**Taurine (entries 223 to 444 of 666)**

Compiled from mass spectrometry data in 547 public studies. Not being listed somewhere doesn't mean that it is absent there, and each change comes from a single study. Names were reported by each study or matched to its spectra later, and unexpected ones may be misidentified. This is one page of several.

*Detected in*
metastatic tumor (Homo sapiens)  1 study
tear fluid (Homo sapiens)  1 study
glioblastoma cells (Homo sapiens)  1 study
JHOC-5 cells (Homo sapiens)  1 study
skin-derived cells (Homo sapiens)  1 study
BT-474 cells (Homo sapiens)  1 study
CAL-120 cells (Homo sapiens)  1 study
HCC1806 cells (Homo sapiens)  1 study
Hs 578T cells (Homo sapiens)  1 study
SUM159PT cells (Homo sapiens)  1 study
pulmonary artery smooth muscle cells (Homo sapiens)  1 study
MDA-MB-453 cells (Homo sapiens)  1 study
lymphoblastoid cells (Homo sapiens)  1 study
HT-1080 cells (Homo sapiens)  1 study
HEK293 cells (Homo sapiens)  1 study
iPSC-derived cardiomyocytes (Homo sapiens)  1 study
lung tumor (Homo sapiens)  1 study
T cells (Homo sapiens)  1 study
MIA PaCa-2 cells (Homo sapiens)  1 study
iPSC-derived microglia (Homo sapiens)  1 study
red blood cells (Homo sapiens with Plasmodium falciparum)  1 study
SEM cells (Homo sapiens)  1 study
vitreous humor (Homo sapiens)  1 study
A375-VR cells (Homo sapiens)  1 study
red blood cells (Homo sapiens with Babesia divergens)  1 study
MCF10A cells (Homo sapiens)  1 study
IMR-90 cells (Homo sapiens)  1 study
A-498 cells (Homo sapiens)  1 study
UMRC-2 cells (Homo sapiens)  1 study
UMRC-6 cells (Homo sapiens)  1 study
clear cell renal cell carcinoma (Homo sapiens)  1 study
kidney (Homo sapiens)  1 study
right atrium (Homo sapiens)  1 study
cerebral cortex (Homo sapiens)  1 study
cerebellum (Homo sapiens)  1 study
lymphoblastoid cell lines (Homo sapiens)  1 study
neural progenitor cells (Homo sapiens)  1 study
iPSC-derived neural progenitor cells (Homo sapiens)  1 study
iPSC-derived forebrain neurons (Homo sapiens)  1 study
iPSC-derived forebrain excitatory neurons (Homo sapiens)  1 study
143B cells (Homo sapiens)  1 study
143B cells (Homo sapiens with Saccharomyces cerevisiae)  1 study
MDS-L cells (Homo sapiens)  1 study
SEM cells from CNS (Homo sapiens)  1 study
NALM-6 cells (Homo sapiens)  1 study
glioma stem cells (Homo sapiens)  1 study
liver (Macaca fascicularis)  1 study
blood serum (Macaca fascicularis)  1 study
hepatic portal vein serum (Macaca fascicularis)  1 study
blood plasma (Macaca mulatta)  1 study
pupa (Megachile rotundata)  1 study
spleen (Mesocricetus auratus)  1 study
cecal contents (Mesocricetus auratus)  1 study
juvenile (Metacarcinus magister)  1 study
blood plasma (Mirounga angustirostris)  1 study
mesenteric lymph node (Mus musculus)  1 study
hepatocytes (Mus musculus)  1 study
ileal contents (Mus musculus)  1 study
aorta (Mus musculus)  1 study
pulmonary artery (Mus musculus)  1 study
brown adipocytes (Mus musculus)  1 study
trachea (Mus musculus)  1 study
T cells (Mus musculus)  1 study
esophagus (Mus musculus)  1 study
adrenal gland (Mus musculus)  1 study
urinary bladder (Mus musculus)  1 study
ovary (Mus musculus)  1 study
cervix (Mus musculus)  1 study
uterus (Mus musculus)  1 study
vagina (Mus musculus)  1 study
embryonic fibroblasts (Mus musculus)  1 study
epididymal white adipose tissue (Mus musculus)  1 study
hindbrain (Mus musculus)  1 study
feces (Mus musculus with Bacteroides acidifaciens)  1 study
feces (Mus musculus with Clostridia)  1 study
feces (Mus musculus with Escherichia coli)  1 study
NIH-3T3 cells (Mus musculus)  1 study
RAW264.7 cells (Mus musculus with murine norovirus 1)  1 study
hypothalamus (Mus musculus)  1 study
nucleus accumbens (Mus musculus)  1 study
heart left ventricle (Mus musculus)  1 study
cecal contents (Mus musculus with Clostridioides difficile)  1 study
blood serum (Mus musculus with Pseudomonas aeruginosa)  1 study
C2C12 myoblasts (Mus musculus)  1 study
kidney cortex (Mus musculus)  1 study
anterior cortex (Mus musculus)  1 study
soft tissue sarcoma (Mus musculus)  1 study
cecal contents (Mus musculus with Bacteroides thetaiotaomicron with Collinsella aerofaciens with Eubacterium rectale with Parabacteroides distasonis with Edwardsiella tarda)  1 study
cecal contents (Mus musculus with Bacteroides thetaiotaomicron with Collinsella aerofaciens with Eubacterium rectale with Parabacteroides distasonis with Edwardsiella tarda with Clostridium sporogenes)  1 study
cecal contents (Mus musculus with Bacteroides thetaiotaomicron)  1 study
cecal contents (Mus musculus with Anaerostipes sp.)  1 study
cecal contents (Mus musculus with Citrobacter portucalensis)  1 study
feces (Mus musculus with Bacteroides thetaiotaomicron with Collinsella aerofaciens with Eubacterium rectale with Parabacteroides distasonis with Edwardsiella tarda)  1 study
feces (Mus musculus with Bacteroides thetaiotaomicron with Collinsella aerofaciens with Eubacterium rectale with Parabacteroides distasonis with Edwardsiella tarda with Clostridium sporogenes)  1 study
feces (Mus musculus with Bacteroides thetaiotaomicron)  1 study
feces (Mus musculus with Citrobacter portucalensis)  1 study
blood serum (Mus musculus with Bacteroides thetaiotaomicron with Collinsella aerofaciens with Eubacterium rectale with Parabacteroides distasonis with Edwardsiella tarda)  1 study
blood serum (Mus musculus with Bacteroides thetaiotaomicron with Collinsella aerofaciens with Eubacterium rectale with Parabacteroides distasonis with Edwardsiella tarda with Clostridium sporogenes)  1 study
blood serum (Mus musculus with Bacteroides thetaiotaomicron)  1 study
blood serum (Mus musculus with Clostridium sporogenes)  1 study
blood serum (Mus musculus with Anaerostipes sp.)  1 study
blood serum (Mus musculus with Citrobacter portucalensis)  1 study
urine (Mus musculus with Bacteroides thetaiotaomicron with Collinsella aerofaciens with Eubacterium rectale with Parabacteroides distasonis with Edwardsiella tarda)  1 study
urine (Mus musculus with Bacteroides thetaiotaomicron with Collinsella aerofaciens with Eubacterium rectale with Parabacteroides distasonis with Edwardsiella tarda with Clostridium sporogenes)  1 study
urine (Mus musculus with Bacteroides thetaiotaomicron)  1 study
urine (Mus musculus with Citrobacter portucalensis)  1 study
feces (Mus musculus with Anaerostipes sp.)  1 study
urine (Mus musculus with Anaerostipes sp.)  1 study
blood plasma (Mus musculus with Plasmodium chabaudi)  1 study
podocytes (Mus musculus)  1 study
retinal pigment epithelium (Mus musculus)  1 study
macrophages (Mus musculus)  1 study
macrophages (Mus musculus with Homo sapiens)  1 study
peritoneal macrophages (Mus musculus with Homo sapiens)  1 study
stress erythroid progenitors (Mus musculus)  1 study
duodenum (Mus musculus)  1 study
skeletal muscle (tibialis anterior) (Mus musculus)  1 study
skeletal muscle (upper arm) (Mus musculus)  1 study
4T1 cells (Mus musculus)  1 study
cecum (Mus musculus with Escherichia coli)  1 study
hematopoietic stem and progenitor cells (Mus musculus)  1 study
tumor-infiltrating neutrophils (Mus musculus)  1 study
cecum (Mus musculus with microbial community)  1 study
intestinal epithelial cells (Mus musculus)  1 study
Fh1fl/fl cells (Mus musculus)  1 study
Fh1-/- cells (Mus musculus)  1 study
kidney epithelial cells (Mus musculus)  1 study
mesenchymal stem cells (Mus musculus)  1 study
spleen B cells (Mus musculus)  1 study
hypothalamus neurons (Mus musculus)  1 study
tumor-associated myeloid cells (Mus musculus)  1 study
blood CD8+ T cells (Mus musculus)  1 study
spleen and lymph node CD8+ T cells (Mus musculus)  1 study
cecal contents (Mus musculus with Eggerthella lenta)  1 study
large intestine contents (Mus musculus)  1 study
large intestine contents (Mus musculus with Eggerthella lenta)  1 study
small intestine contents (Mus musculus with Eggerthella lenta)  1 study
dorsal vagal complex (Mus musculus)  1 study
choroid plexus (Mus musculus)  1 study
peripheral blood mononuclear cells (Mus musculus)  1 study
spleen macrophages (Mus musculus)  1 study
liver macrophages (Mus musculus)  1 study
dorsal root ganglion (Mus musculus)  1 study
cultured kidney cells (Mus musculus)  1 study
fetal brain (Mus musculus)  1 study
fetal heart (Mus musculus)  1 study
fetal liver (Mus musculus)  1 study
HY19636 cells (Mus musculus)  1 study
MEL cells (Mus musculus)  1 study
erythroid progenitor cells (Mus musculus)  1 study
embryonic liver (Mus musculus)  1 study
embryonic cerebrospinal fluid (Mus musculus)  1 study
colon mucosa (Mus musculus)  1 study
extraocular muscle (Mus musculus)  1 study
CAR-T cells (Mus musculus)  1 study
CD8 CAR-T cells (Mus musculus)  1 study
bladder (Mus musculus)  1 study
pancreas (Mus musculus)  1 study
tongue (Mus musculus)  1 study
stomach contents (Mus musculus)  1 study
proximal small intestine contents (Mus musculus)  1 study
mid small intestine contents (Mus musculus)  1 study
distal small intestine contents (Mus musculus)  1 study
white adipose tissue (Mus musculus)  1 study
amygdala (Mus musculus)  1 study
bronchoalveolar lavage fluid (Mus musculus)  1 study
bone marrow-derived macrophages (Mus musculus with Escherichia coli)  1 study
extensor digitorum longus muscle (Mus musculus)  1 study
lung tumor-derived cell lines (Mus musculus)  1 study
3T3-L1 cells (Mus musculus)  1 study
HY15549 cells (Mus musculus)  1 study
natural killer cells (Mus musculus)  1 study
astrocytes (Mus musculus)  1 study
portal vein plasma (Mus musculus)  1 study
small cell lung cancer cells (Mus musculus)  1 study
splenic Tfh cells (Mus musculus)  1 study
blood serum (Oncorhynchus mykiss)  1 study
skeletal muscle (Oryctolagus cuniculus)  1 study
rumen fluid (Ovis aries)  1 study
red blood cells (Plasmodium falciparum with Homo sapiens)  1 study
cultured cells (Plasmodium falciparum)  1 study
infected red blood cells (Plasmodium falciparum)  1 study
duodenum (Rattus norvegicus)  1 study
ileum (Rattus norvegicus)  1 study
kidney cortex (Rattus norvegicus)  1 study
kidney outer medulla (Rattus norvegicus)  1 study
amniotic fluid (Rattus norvegicus)  1 study
retina (Rattus norvegicus)  1 study
renal medulla (Rattus norvegicus)  1 study
cecum (Rattus norvegicus)  1 study
esophageal epithelium (Rattus norvegicus)  1 study
gastrocnemius muscle (Rattus norvegicus)  1 study
kidney (Rattus norvegicus)  1 study
brown adipose tissue (Rattus norvegicus)  1 study
white adipose tissue (Rattus norvegicus)  1 study
cortex (Rattus norvegicus)  1 study
skeletal muscle (vastus lateralis) (Rattus norvegicus)  1 study
adrenal gland (Rattus norvegicus)  1 study
colon (Rattus norvegicus)  1 study
spleen (Rattus norvegicus)  1 study
ovary (Rattus norvegicus)  1 study
small intestine (Rattus norvegicus)  1 study
vena cava (Rattus norvegicus)  1 study
cerebrospinal fluid (Rattus norvegicus)  1 study
cerebral cortex (Rattus norvegicus)  1 study
right atrium (Rattus norvegicus)  1 study
INS-1 832/13 cells (Rattus norvegicus)  1 study
adult female worms (Schistosoma mansoni)  1 study
feces (Sus scrofa)  1 study
feces (Sus scrofa with Escherichia coli)  1 study
skeletal muscle (Sus scrofa)  1 study
blood plasma (Sus scrofa)  1 study
blood plasma (Tamiasciurus hudsonicus)  1 study
cultured cells (Toxoplasma gondii)  1 study
tachyzoites (Toxoplasma gondii)  1 study
bradyzoite tissue cysts (Toxoplasma gondii)  1 study
flag leaf (Triticum aestivum)  1 study
cultured cells (Trypanosoma brucei brucei)  1 study
cultured cells (Veillonella parvula)  1 study
tadpole (Xenopus tropicalis)  1 study
whole tadpole (Xenopus tropicalis)  1 study
gut (microbial community with Mus musculus)  1 study